SDE2 SDE2 telomere maintenance homolog in Chlorocebus sabaeus

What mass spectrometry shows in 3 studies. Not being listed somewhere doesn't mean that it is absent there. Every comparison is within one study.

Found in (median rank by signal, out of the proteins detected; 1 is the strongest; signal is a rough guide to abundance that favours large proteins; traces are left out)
- Vero E6 cells (Chlorocebus sabaeus with Severe acute respiratory syndrome coronavirus 2): rank 3400 of 5200 (2 studies, 2900 to 4000)
- Vero E6 cells: rank 3900 of 6100 (1 study)
- COS-7 cells: rank 5100 of 7900 (1 study)